clp-1, Calpain clp-1, Caenorhabditis elegans

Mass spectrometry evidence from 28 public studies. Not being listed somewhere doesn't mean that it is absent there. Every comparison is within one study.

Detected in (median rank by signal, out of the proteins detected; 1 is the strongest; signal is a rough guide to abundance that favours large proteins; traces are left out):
- whole organism; no. 710 of 4100 (6 studies, 520 to 1400)
- whole animal; no. 800 of 5000 (3 studies, 660 to 970)
- dauer larva; no. 640 of 3100 (1 study)
- larva; no. 700 of 3300 (1 study)
- whole body; no. 910 of 5100 (8 studies, middle half 820 to 980)
- young adult; no. 940 of 4900 (3 studies, 590 to 1700)
- L4 larva; no. 920 of 3800 (2 studies, 700 to 1100)
- adult worm; no. 1100 of 2100 (1 study)
- whole worm; no. 950 of 1400 (1 study)
- intestine; no. 1200 of 1800 (1 study)

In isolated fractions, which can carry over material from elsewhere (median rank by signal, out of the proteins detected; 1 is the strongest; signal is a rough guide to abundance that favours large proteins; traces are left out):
- whole-animal lysate, soluble fraction; no. 330 of 4000 (1 study)
- whole-animal lysate, insoluble fraction; no. 340 of 2700 (1 study)
- whole animal, insoluble fraction; no. 960 of 3900 (1 study)
- L4 larva, mitochondria; no. 1400 of 5900 (1 study)

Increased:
- daf-2(e1370) vs wild type, both at day 15 of adulthood [whole adult C. elegans worms]: 1.6× (n=4)

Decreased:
- day 6 vs day 0, wild type [insoluble protein aggregates from Caenorhabditis elegans]: 2.2× (n=3)

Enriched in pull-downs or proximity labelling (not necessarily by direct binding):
- TEBP-2::GFP IP vs untagged N2 IP [anti-GFP immunoprecipitates from extracts of Caenorhabditis elegans embryos]: 2.7× (n=4, technical repeats)
- GCN-1 pull-down vs N2 control [GFP-Trap pull-downs from Caenorhabditis elegans]: quantified only in GCN-1 IP (n=3)